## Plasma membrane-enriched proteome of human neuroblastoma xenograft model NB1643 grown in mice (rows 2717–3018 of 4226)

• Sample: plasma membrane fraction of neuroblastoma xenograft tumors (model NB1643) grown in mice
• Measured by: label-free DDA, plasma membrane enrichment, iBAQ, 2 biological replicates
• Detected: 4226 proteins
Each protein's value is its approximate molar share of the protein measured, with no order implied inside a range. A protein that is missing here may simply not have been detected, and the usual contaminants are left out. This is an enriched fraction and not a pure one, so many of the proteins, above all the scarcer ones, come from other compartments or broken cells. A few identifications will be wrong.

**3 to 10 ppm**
symbol,accession,protein
ABCF1,Q8NE71,ATP-binding cassette sub-family F member 1
ABHD17A,Q96GS6,Alpha/beta hydrolase domain-containing protein 17A
ABRAXAS2,Q15018,BRISC complex subunit Abraxas 2
ACAA1,P09110,"3-ketoacyl-CoA thiolase, peroxisomal"
ACBD7,Q8N6N7,Acyl-CoA-binding domain-containing protein 7
ACOT1,Q86TX2,Acyl-coenzyme A thioesterase 1
ADAM23,O75077,Disintegrin and metalloproteinase domain-containing protein 23
ADGRG1,Q9Y653,Adhesion G-protein coupled receptor G1
AIDA,Q96BJ3,"Axin interactor, dorsalization-associated protein"
AKT3,Q9Y243,RAC-gamma serine/threonine-protein kinase
ALDH16A1,Q8IZ83,Aldehyde dehydrogenase family 16 member A1
ALDH1B1,P30837,"Aldehyde dehydrogenase X, mitochondrial"
AMFR,Q9UKV5,E3 ubiquitin-protein ligase AMFR
ANKRD28,O15084,Serine/threonine-protein phosphatase 6 regulatory ankyrin repeat subunit A
ANKRD50,Q9ULJ7,Ankyrin repeat domain-containing protein 50
APBA2,Q99767,Amyloid-beta A4 precursor protein-binding family A member 2
APEH,P13798,Acylamino-acid-releasing enzyme
APLP2,Q06481,Amyloid beta precursor like protein 2
APPL1,Q9UKG1,DCC-interacting protein 13-alpha
ARFGAP1,Q8N6T3,ADP-ribosylation factor GTPase-activating protein 1
ARHGAP17,Q68EM7,Rho GTPase-activating protein 17
ARIH1,Q9Y4X5,E3 ubiquitin-protein ligase ARIH1
ARL13B,Q3SXY8,ADP-ribosylation factor-like protein 13B
ARL2,P36404,ADP-ribosylation factor-like protein 2
ARL6,Q9H0F7,ADP-ribosylation factor-like protein 6
ATRN,O75882,Attractin
BDH2,Q9BUT1,Dehydrogenase/reductase SDR family member 6
BMPR2,Q13873,Bone morphogenetic protein receptor type-2
CADPS,Q9ULU8,Calcium-dependent secretion activator 1
CAND2,O75155,Cullin-associated NEDD8-dissociated protein 2
CARS1,P49589,"Cysteine--tRNA ligase, cytoplasmic"
CCDC90B,Q9GZT6,"Coiled-coil domain-containing protein 90B, mitochondrial"
CCZ1/CCZ1B,P86791,Vacuolar fusion protein CCZ1 homolog
CDC42EP4,Q9H3Q1,Cdc42 effector protein 4
CDKN2C,P42773,Cyclin-dependent kinase 4 inhibitor C
CENPF,P49454,Centromere protein F
CERK,Q8TCT0,Ceramide kinase
CHML,P26374,Rab proteins geranylgeranyltransferase component A 2
CNNM2,Q9H8M5,Metal transporter CNNM2
CNOT2,Q9NZN8,CCR4-NOT transcription complex subunit 2
COA7,Q96BR5,Cytochrome c oxidase assembly factor 7
COG2,Q14746,Conserved oligomeric Golgi complex subunit 2
COG3,Q96JB2,Conserved oligomeric Golgi complex subunit 3
COG8,Q96MW5,Conserved oligomeric Golgi complex subunit 8
COMMD9,Q9P000,COMM domain-containing protein 9
COX11,Q9Y6N1,"Cytochrome c oxidase assembly protein COX11, mitochondrial"
CPVL,Q9H3G5,Probable serine carboxypeptidase CPVL
CPXM1,Q96SM3,Probable carboxypeptidase X1
CSRP1,P21291,Cysteine and glycine-rich protein 1
CSTF2,P33240,Cleavage stimulation factor subunit 2
CSTF3,Q12996,Cleavage stimulation factor subunit 3
CWF19L1,Q69YN2,CWF19-like protein 1
DAP3,P51398,Small ribosomal subunit protein mS29
DBT,P11182,"Lipoamide acyltransferase component of branched-chain alpha-keto acid dehydrogenase complex, mitochondrial"
DDX46,Q7L014,Probable ATP-dependent RNA helicase DDX46
DHFR,P00374,Dihydrofolate reductase
DHODH,Q02127,"Dihydroorotate dehydrogenase (quinone), mitochondrial"
DHRS1,Q96LJ7,Dehydrogenase/reductase SDR family member 1
DLG3,Q92796,Disks large homolog 3
DLG4,P78352,Disks large homolog 4
DLL3,Q9NYJ7,Delta-like protein 3
DRG1,Q9Y295,Developmentally-regulated GTP-binding protein 1
DUSP12,Q9UNI6,Dual specificity protein phosphatase 12
ECHDC1,Q9NTX5,Ethylmalonyl-CoA decarboxylase
ECPAS,Q5VYK3,Proteasome adapter and scaffold protein ECM29
ECSIT,Q9BQ95,"Evolutionarily conserved signaling intermediate in Toll pathway, mitochondrial"
EEFSEC,P57772,Selenocysteine-specific elongation factor
EHD4,Q9H223,EH domain-containing protein 4
ELAPOR1,Q6UXG2,Endosome/lysosome-associated apoptosis and autophagy regulator 1
ELAVL3,Q14576,ELAV-like protein 3
ELP2,Q6IA86,Elongator complex protein 2
EMC10,Q5UCC4,ER membrane protein complex subunit 10
EML4,Q9HC35,Echinoderm microtubule-associated protein-like 4
EPB42,P16452,Protein 4.2
EPN1,Q9Y6I3,Epsin-1
EPN2,O95208,Epsin-2
EPS15L1,Q9UBC2,Epidermal growth factor receptor substrate 15-like 1
ERGIC2,Q96RQ1,Endoplasmic reticulum-Golgi intermediate compartment protein 2
ERI3,O43414,ERI1 exoribonuclease 3
EXOC2,Q96KP1,Exocyst complex component 2
EXOSC2,Q13868,Exosome complex component RRP4
EXOSC3,Q9NQT5,Exosome complex component RRP40
EYA3,Q99504,Protein phosphatase EYA3
F2R,P25116,Proteinase-activated receptor 1
F8A1,P23610,40-kDa huntingtin-associated protein
FAM169A,Q9Y6X4,Soluble lamin-associated protein of 75 kDa
FERMT2,Q96AC1,Fermitin family homolog 2
FKBP7,Q9Y680,Peptidyl-prolyl cis-trans isomerase FKBP7
FLAD1,Q8NFF5,FAD synthase
FNTB,P49356,Protein farnesyltransferase subunit beta
FTSJ3,Q8IY81,pre-rRNA 2'-O-ribose RNA methyltransferase FTSJ3
FXR1,P51114,RNA-binding protein FXR1
GALC,P54803,Galactocerebrosidase
GALNT16,Q8N428,Polypeptide N-acetylgalactosaminyltransferase 16
GAMT,Q14353,Guanidinoacetate N-methyltransferase
GATAD2B,Q8WXI9,Transcriptional repressor p66-beta
GCLC,P48506,Glutamate--cysteine ligase catalytic subunit
GEMIN4,P57678,Gem-associated protein 4
GET1,O00258,Guided entry of tail-anchored proteins factor 1
GFPT1,Q06210,Glutamine--fructose-6-phosphate aminotransferase [isomerizing] 1
GIT1,Q9Y2X7,ARF GTPase-activating protein GIT1
GJC1,P36383,Gap junction gamma-1 protein
GLS,O94925,"Glutaminase kidney isoform, mitochondrial"
GMPR2,Q9P2T1,GMP reductase 2
GNL3,Q9BVP2,Guanine nucleotide-binding protein-like 3
GNPNAT1,Q96EK6,Glucosamine 6-phosphate N-acetyltransferase
GOLGB1,Q14789,Golgin subfamily B member 1
GPN1,Q9HCN4,GPN-loop GTPase 1
GRIK2,Q13002,"Glutamate receptor ionotropic, kainate 2"
GRN,P28799,Progranulin
GTF3C2,Q8WUA4,General transcription factor 3C polypeptide 2
GTF3C5,Q9Y5Q8,General transcription factor 3C polypeptide 5
HACL1,Q9UJ83,2-hydroxyacyl-CoA lyase 1
HDAC6,Q9UBN7,Protein deacetylase HDAC6
HDGFL2,Q7Z4V5,Hepatoma-derived growth factor-related protein 2
HK2,P52789,Hexokinase-2
HMGCS1,Q01581,"Hydroxymethylglutaryl-CoA synthase, cytoplasmic"
HSD17B7,P56937,3-keto-steroid reductase/17-beta-hydroxysteroid dehydrogenase 7
IKBIP,Q70UQ0,Inhibitor of nuclear factor kappa-B kinase-interacting protein
INPP4A,Q96PE3,Inositol polyphosphate-4-phosphatase type I A
IPO11,Q9UI26,Importin-11
ISYNA1,Q9NPH2,Inositol-3-phosphate synthase 1
ITGA9,Q13797,Integrin alpha-9
ITPK1,Q13572,Inositol-tetrakisphosphate 1-kinase
KATNAL1,Q9BW62,Katanin p60 ATPase-containing subunit A-like 1
KCMF1,Q9P0J7,E3 ubiquitin-protein ligase KCMF1
KHSRP,Q92945,Far upstream element-binding protein 2
KLHL13,Q9P2N7,Kelch-like protein 13
KNSTRN,Q9Y448,Small kinetochore-associated protein
KPNA1,P52294,Importin subunit alpha-5
LCP1,P13796,Plastin-2
LGALS3,P17931,Galectin-3
LMBR1,Q8WVP7,Limb region 1 protein homolog
LRP8,Q14114,Low-density lipoprotein receptor-related protein 8
LSM14A,Q8ND56,Protein LSM14 homolog A
MAN1B1,Q9UKM7,"Endoplasmic reticulum mannosyl-oligosaccharide 1,2-alpha-mannosidase"
MCCC2,Q9HCC0,"Methylcrotonoyl-CoA carboxylase beta chain, mitochondrial"
MCU,Q8NE86,"Calcium uniporter protein, mitochondrial"
MFSD10,Q14728,Major facilitator superfamily domain-containing protein 10
MFSD5,Q6N075,Molybdate-anion transporter
MICAL1,Q8TDZ2,[F-actin]-monooxygenase MICAL1
MLH1,P40692,DNA mismatch repair protein Mlh1
MMP2,P08253,72 kDa type IV collagenase
MOB3A,Q96BX8,MOB kinase activator 3A
MORF4L1,Q9UBU8,Mortality factor 4-like protein 1
MPP1,Q00013,55 kDa erythrocyte membrane protein
MRC2,Q9UBG0,C-type mannose receptor 2
MRPL38,Q96DV4,Large ribosomal subunit protein mL38
MRPL45,Q9BRJ2,Large ribosomal subunit protein mL45
MRPL47,Q9HD33,Large ribosomal subunit protein uL29m
MRPL9,Q9BYD2,Large ribosomal subunit protein bL9m
MRPS18B,Q9Y676,Small ribosomal subunit protein mS40
MRPS23,Q9Y3D9,Small ribosomal subunit protein mS23
MRPS30,Q9NP92,Large ribosomal subunit protein mL65
MSH6,P52701,DNA mismatch repair protein Msh6
MSTO1,Q9BUK6,Protein misato homolog 1
MVD,P53602,Diphosphomevalonate decarboxylase
NACC1,Q96RE7,Nucleus accumbens-associated protein 1
NCAM2,O15394,Neural cell adhesion molecule 2
NELFA,Q9H3P2,Negative elongation factor A
NEO1,Q92859,Neogenin
NHP2,Q9NX24,H/ACA ribonucleoprotein complex subunit 2
NOL9,Q5SY16,Polynucleotide 5'-hydroxyl-kinase NOL9
NOLC1,Q14978,Nucleolar and coiled-body phosphoprotein 1
NOVA2,Q9UNW9,RNA-binding protein Nova-2
NT5DC2,Q9H857,5'-nucleotidase domain-containing protein 2
NUBP2,Q9Y5Y2,Cytosolic Fe-S cluster assembly factor NUBP2
NUP107,P57740,Nuclear pore complex protein Nup107
NUP188,Q5SRE5,Nucleoporin NUP188
NUP214,P35658,Nuclear pore complex protein Nup214
NUP43,Q8NFH3,Nucleoporin Nup43
NUP85,Q9BW27,Nuclear pore complex protein Nup85
OSBPL1A,Q9BXW6,Oxysterol-binding protein-related protein 1
PAK1,Q13153,Serine/threonine-protein kinase PAK 1
PAPOLA,P51003,Poly(A) polymerase alpha
PARVB,Q9HBI1,Beta-parvin
PCBP4,P57723,Poly(rC)-binding protein 4
PCDH1,Q08174,Protocadherin-1
PCYT1A,P49585,Choline-phosphate cytidylyltransferase A
PDCL,Q13371,Phosducin-like protein
PEX5,P50542,Peroxisomal targeting signal 1 receptor
PHAF1,Q9BSU1,Phagosome assembly factor 1
PKMYT1,Q99640,Membrane-associated tyrosine- and threonine-specific cdc2-inhibitory kinase
PKP4,Q99569,Plakophilin-4
PLIN1,O60240,Perilipin-1
PLPBP,O94903,Pyridoxal phosphate homeostasis protein
PLXNA2,O75051,Plexin-A2
POLR3C,Q9BUI4,DNA-directed RNA polymerase III subunit RPC3
PPFIA3,O75145,Liprin-alpha-3
PPID,Q08752,Peptidyl-prolyl cis-trans isomerase D
PPM1L,Q5SGD2,Protein phosphatase 1L
PPP2CB,P62714,Serine/threonine-protein phosphatase 2A catalytic subunit beta isoform
PPP3CB,P16298,Serine/threonine-protein phosphatase 2B catalytic subunit beta isoform
PPP6R1,Q9UPN7,Serine/threonine-protein phosphatase 6 regulatory subunit 1
PREPL,Q4J6C6,Prolyl endopeptidase-like
PTGR3,Q8N4Q0,Prostaglandin reductase 3
PUS7,Q96PZ0,Pseudouridylate synthase 7 homolog
QNG1,Q5T6V5,Queuosine 5'-phosphate N-glycosylase/hydrolase
QSOX2,Q6ZRP7,Sulfhydryl oxidase 2
RAB11FIP2,Q7L804,Rab11 family-interacting protein 2
RABL6,Q3YEC7,Rab-like protein 6
RANBP2,P49792,E3 SUMO-protein ligase RanBP2
RAVER1,Q8IY67,Ribonucleoprotein PTB-binding 1
REEP4,Q9H6H4,Receptor expression-enhancing protein 4
RFC5,P40937,Replication factor C subunit 5
RNF114,Q9Y508,E3 ubiquitin-protein ligase RNF114
RNF121,Q9H920,E3 ubiquitin ligase RNF121
RNPEP,Q9H4A4,Aminopeptidase B
RRAGB,Q5VZM2,Ras-related GTP-binding protein B
RRP9,O43818,U3 small nucleolar RNA-interacting protein 2
RSU1,Q15404,Ras suppressor protein 1
RTL8A/RTL8B/RTL8C,Q9BWD3,Retrotransposon Gag-like protein 8A
SAFB,Q15424,Scaffold attachment factor B1
SAP18,O00422,Histone deacetylase complex subunit SAP18
SDF2L1,Q9HCN8,Stromal cell-derived factor 2-like protein 1
SDF4,Q9BRK5,45 kDa calcium-binding protein
SDK1,Q7Z5N4,Protein sidekick-1
SELENOS,Q9BQE4,Selenoprotein S
SENP3,Q9H4L4,Sentrin-specific protease 3
SFXN4,Q6P4A7,Sideroflexin-4
SH3BP4,Q9P0V3,SH3 domain-binding protein 4
SIDT2,Q8NBJ9,SID1 transmembrane family member 2
SIRT2,Q8IXJ6,NAD-dependent protein deacetylase sirtuin-2
SLC1A3,P43003,Excitatory amino acid transporter 1
SLC22A17,Q8WUG5,Solute carrier family 22 member 17
SLC25A17,O43808,Peroxisomal membrane protein PMP34
SLC25A46,Q96AG3,Mitochondrial outer membrane protein SLC25A46
SLC27A3,Q5K4L6,Long-chain fatty acid transport protein 3
SLC2A13,Q96QE2,Proton myo-inositol cotransporter
SLC2A3,P11169,"Solute carrier family 2, facilitated glucose transporter member 3"
SLC30A5,Q8TAD4,Proton-coupled zinc antiporter SLC30A5
SLC35A1,P78382,CMP-sialic acid transporter
SLC49A4,Q96SL1,Solute carrier family 49 member 4
SLC4A8,Q2Y0W8,Electroneutral sodium bicarbonate exchanger 1
SLTM,Q9NWH9,SAFB-like transcription modulator
SMAD2,Q15796,Mothers against decapentaplegic homolog 2
SMAP1,Q8IYB5,Stromal membrane-associated protein 1
SMARCE1,Q969G3,SWI/SNF-related matrix-associated actin-dependent regulator of chromatin subfamily E member 1
SMU1,Q2TAY7,WD40 repeat-containing protein SMU1
SNF8,Q96H20,Vacuolar-sorting protein SNF8
SNRNP70,P08621,U1 small nuclear ribonucleoprotein 70 kDa
SNTB2,Q13425,Beta-2-syntrophin
SRPK1,Q96SB4,SRSF protein kinase 1
ST6GAL1,P15907,"Beta-galactoside alpha-2,6-sialyltransferase 1"
ST8SIA3,O43173,"Alpha-N-acetylneuraminate alpha-2,8-sialyltransferase ST8SIA3"
STK11IP,Q8N1F8,Serine/threonine-protein kinase 11-interacting protein
STRA6,Q9BX79,Receptor for retinol uptake STRA6
STRN4,Q9NRL3,Striatin-4
STXBP5,Q5T5C0,Syntaxin-binding protein 5
SULT4A1,Q9BR01,Sulfotransferase 4A1
SYN1,P17600,Synapsin-1
SYNE2,Q8WXH0,Nesprin-2
TAC3,Q9UHF0,Tachykinin-3
TBC1D10B,Q4KMP7,TBC1 domain family member 10B
TBC1D5,Q92609,TBC1 domain family member 5
TBL1XR1,Q9BZK7,F-box-like/WD repeat-containing protein TBL1XR1
TCEAL3,Q969E4,Transcription elongation factor A protein-like 3
TCEAL4,Q96EI5,Transcription elongation factor A protein-like 4
TEX10,Q9NXF1,Testis-expressed protein 10
TFAP2A/TFAP2E/TFAP2B,P05549,Transcription factor AP-2-alpha
TIMM17A,Q99595,Mitochondrial import inner membrane translocase subunit Tim17-A
TJP2,Q9UDY2,Tight junction protein 2
TKFC,Q3LXA3,Triokinase/FMN cyclase
TMA16,Q96EY4,Translation machinery-associated protein 16
TMEM120B,A0PK00,Transmembrane protein 120B
TMEM168,Q9H0V1,Transmembrane protein 168
TMEM175,Q9BSA9,Endosomal/lysosomal proton channel TMEM175
TMEM41A,Q96HV5,Transmembrane protein 41A
TMEM70,Q9BUB7,"Transmembrane protein 70, mitochondrial"
TNFRSF10B,O14763,Tumor necrosis factor receptor superfamily member 10B
TOM1,O60784,Target of Myb1 membrane trafficking protein
TOP2A,P11388,DNA topoisomerase 2-alpha
TP53BP1,Q12888,TP53-binding protein 1
TRAPPC12,Q8WVT3,Trafficking protein particle complex subunit 12
TRAPPC13,A5PLN9,Trafficking protein particle complex subunit 13
TRAPPC3,O43617,Trafficking protein particle complex subunit 3
TRIM33,Q9UPN9,E3 ubiquitin-protein ligase TRIM33
TRIM59,Q8IWR1,Tripartite motif-containing protein 59
TRIM67,Q6ZTA4,Tripartite motif-containing protein 67
TTC28,Q96AY4,Tetratricopeptide repeat protein 28
TUSC3,Q13454,Dolichyl-diphosphooligosaccharide--protein glycosyltransferase subunit TUSC3
TXNIP,Q9H3M7,Thioredoxin-interacting protein
UBA52/UBB/UBC,P62987,Ubiquitin-ribosomal protein eL40 fusion protein
UBE2R2,Q712K3,Ubiquitin-conjugating enzyme E2 R2
UBR1,Q8IWV7,E3 ubiquitin-protein ligase UBR1
UBR4,Q5T4S7,E3 ubiquitin-protein ligase UBR4
USE1,Q9NZ43,Vesicle transport protein USE1
UXS1,Q8NBZ7,UDP-glucuronic acid decarboxylase 1
VAC14,Q08AM6,Protein VAC14 homolog
VPS36,Q86VN1,Vacuolar protein-sorting-associated protein 36
WASF1,Q92558,Actin-binding protein WASF1
WASHC5,Q12768,WASH complex subunit 5
WDR41,Q9HAD4,WD repeat-containing protein 41
WDR48,Q8TAF3,WD repeat-containing protein 48
WIPI2,Q9Y4P8,WD repeat domain phosphoinositide-interacting protein 2
XKR5,Q6UX68,XK-related protein 5
XRCC1,P18887,DNA repair protein XRCC1
YIF1A,O95070,Protein YIF1A
YME1L1,Q96TA2,ATP-dependent zinc metalloprotease YME1L1
ZDHHC13,Q8IUH4,Palmitoyltransferase ZDHHC13
ZNG1A/ZNG1B/ZNG1E/…,Q9BRT8,Zinc-regulated GTPase metalloprotein activator 1A
ZPR1,O75312,Zinc finger protein ZPR1